## Rps8 (Small ribosomal subunit protein eS8), Rattus norvegicus

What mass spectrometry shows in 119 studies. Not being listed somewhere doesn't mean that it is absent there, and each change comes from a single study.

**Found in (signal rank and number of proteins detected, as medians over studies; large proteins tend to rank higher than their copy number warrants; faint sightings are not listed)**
- heart primordium | no. 29 of 7200 (1 study)
- primitive heart tube | no. 45 of 7100 (1 study)
- submandibular gland | no. 65 of 4700 (1 study)
- thymus | no. 87 of 3800 (1 study)
- bone marrow mesenchymal stromal cells | no. 140 of 7300 (1 study)
- atrial cardiomyocytes | no. 110 of 4400 (1 study)
- cultured neuronal cells | no. 140 of 6300 (1 study)
- INS-1 cells | no. 130 of 5000 (1 study)
- INS-1E cells | no. 160 of 6300 (2 studies, 110 to 210)
- RCS cells | no. 130 of 3400 (1 study)
- spleen | no. 130 of 2600 (1 study)
- INS-1 832/13 cells | no. 140 of 3200 (1 study)
- NR8383 cells | no. 150 of 3700 (2 studies, 120 to 180)
- cerebellum molecular layer | no. 220 of 5100 (1 study)
- PC12 cells | no. 190 of 3600 (3 studies, 120 to 200)
- cerebellar white matter | no. 230 of 4900 (1 study)
- NR8383 macrophages | no. 120 of 1300 (1 study)
- lung | no. 250 of 5100 (3 studies, 230 to 310)
- astrocytes | no. 180 of 2200 (2 studies, 98 to 260)
- cardiac fibroblasts | no. 200 of 2800 (1 study)
- ovary | no. 200 of 2400 (1 study)
- glomerulus | no. 340 of 6200 (1 study)
- oligodendrocyte precursor cells | no. 260 of 3400 (1 study)
- testis | no. 240 of 3000 (4 studies, 160 to 310)
- liver | no. 260 of 3300 (11 studies, middle half 240 to 360)
- blood | no. 170 of 1400 (1 study)
- kidney tubules | no. 370 of 5900 (1 study)
- skeletal muscle | no. 250 of 2600 (2 studies, 230 to 280)
- prostate | no. 320 of 3900 (1 study)
- biotube graft | no. 210 of 1600 (1 study)
- cardiomyocytes | no. 320 of 3500 (4 studies, 210 to 590)
- left ventricle | no. 420 of 5400 (1 study)
- tendon | no. 87 of 220 (1 study)
- C6 cells | no. 200 of 1100 (2 studies, 110 to 280)
- left atrium | no. 480 of 5600 (1 study)
- primary hepatocytes | no. 300 of 2200 (1 study)
- right atrium | no. 500 of 5700 (1 study)
- kidney | no. 450 of 4000 (6 studies, 250 to 1100)
- periodontal ligament | no. 180 of 600 (1 study)
- medial amygdala | no. 500 of 4500 (1 study)
- trigeminal ganglion | no. 540 of 4800 (1 study)
- cerebral cortex | no. 500 of 3900 (1 study)
- heart ventricle | no. 380 of 2100 (1 study)
- R28 cells | no. 560 of 4200 (1 study)
- right ventricle | no. 490 of 3200 (2 studies, 480 to 490)
- muscle | no. 400 of 1400 (1 study)
- saliva | no. 200 of 360 (1 study)
- brain | no. 610 of 3000 (8 studies, middle half 500 to 770)
- colon | no. 510 of 1800 (1 study)
- liver microtissues | no. 360 of 880 (1 study)
- heart left ventricle | no. 720 of 3300 (4 studies, 390 to 890)
- cochlea | no. 580 of 2000 (1 study)
- gastrocnemius muscle | no. 260 of 400 (1 study)
- frontal cortex | no. 1000 of 5800 (2 studies, 860 to 1100)
- heart | no. 600 of 2100 (12 studies, middle half 460 to 720)
- cardiomyocyte-neuron co-culture | no. 680 of 2500 (1 study)
- ependymal cells | no. 460 of 1100 (1 study)
- hippocampus | no. 920 of 4400 (9 studies, middle half 560 to 1000)
- bronchoalveolar lavage fluid | no. 460 of 1100 (1 study)
- nucleus accumbens | no. 1100 of 5900 (2 studies, 990 to 1200)
- cortical neurons | no. 840 of 3300 (2 studies, 360 to 1300)
- neocortex | no. 860 of 3300 (1 study)
- lateral septum | no. 970 of 3800 (1 study)
- spermatids | no. 1100 of 4200 (1 study)
- plantaris muscle | no. 570 of 1100 (1 study)
- retina | no. 470 of 690 (1 study)
- spermatocytes | no. 1200 of 4300 (1 study)
- Sertoli cells | no. 1200 of 4400 (1 study)
- visual cortex | no. 830 of 1900 (1 study)
- spinal cord | no. 1500 of 5500 (4 studies, 330 to 2500)
- spinal dorsal horn | no. 930 of 1700 (1 study)
- neurointermediate lobe of pituitary | no. 2400 of 7400 (2 studies, 1500 to 3200)
- urine | no. 1200 of 1900 (1 study)
- medial prefrontal cortex | no. 1900 of 4500 (1 study)

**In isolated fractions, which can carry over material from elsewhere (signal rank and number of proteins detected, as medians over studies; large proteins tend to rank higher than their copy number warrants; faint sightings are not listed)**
- INS-1E cells, nucleus | no. 57 of 9300 (1 study)
- liver, microsomes | no. 52 of 5400 (1 study)
- INS-1E cells, membranes | no. 89 of 9300 (1 study)
- L6 myoblasts, membranes | no. 180 of 6200 (1 study)
- INS-1E cells, cytoplasm | no. 240 of 6800 (1 study)
- spleen, extracellular matrix extract | no. 74 of 480 (1 study)
- forebrain, nucleus | no. 110 of 850 (1 study)
- PC12 cells, culture medium | no. 160 of 1600 (2 studies, 150 to 170)
- BxPC-3 cells, extracellular vesicles (Homo sapiens with Rattus norvegicus) | no. 130 of 960 (1 study)
- spermatids, manchette | no. 190 of 1700 (1 study)
- brain, synaptic vesicles | no. 320 of 3200 (1 study)
- cultured neuronal cells, culture medium | no. 340 of 2900 (1 study)
- NR8383 cells, culture medium | no. 180 of 780 (1 study)
- cultured neurons, membranes | no. 530 of 2300 (1 study)
- right ventricle, mitochondria | no. 590 of 2500 (1 study)
- hippocampus, synaptosomes | no. 600 of 2100 (1 study)
- frontal cortex, synaptosomes | no. 1400 of 6700 (1 study)
- hippocampus, synaptoneurosomes | no. 1100 of 3800 (1 study)

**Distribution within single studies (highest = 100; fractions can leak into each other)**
- liver 100, spleen 69, kidney 51, skeletal muscle 49, down to brain 28
- liver 100, testis 69, kidney 57, brain 39
- fractions of INS-1E cells: nucleus 100, membranes 41, whole 32, cytoplasm 24

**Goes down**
- 7-day myotubes vs undifferentiated myoblasts — membrane-enriched fraction of rat L6 myoblast cell line differentiated into myotubes — 1.3× (n=3)

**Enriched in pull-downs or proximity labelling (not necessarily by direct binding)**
- Cypher-BioID2 pull-down vs BioID2 alone — streptavidin pull-downs of biotinylated proteins from neonatal rat ventricular cardiomyocytes expressing BioID2 — 3.1× (n=3)

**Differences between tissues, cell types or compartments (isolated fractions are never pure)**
- synaptic vesicle fraction vs synaptosome fraction — Rattus norvegicus brain — 2.9× higher (n=3)
- brain vs liver — Rattus norvegicus — 2.5× lower (n=3)
- cytoplasm vs total lysate — Rattus norvegicus INS-1E cells — 1.7× lower (n=3)
- nucleus vs total lysate — Rattus norvegicus INS-1E cells — 2.9× higher (n=3)
- kidney vs liver — Rattus norvegicus — 1.7× lower (n=3)
- liver vs brain — Rattus norvegicus — 3.4× higher (n=8, technical repeats)
- lung vs kidney — Rattus norvegicus — 1.5× lower (n=4)
- skeletal muscle vs liver, both fresh frozen — Rattus norvegicus — 2.8× lower (n=4)
- testis vs liver, both fresh frozen — Rattus norvegicus — 2× lower (n=4)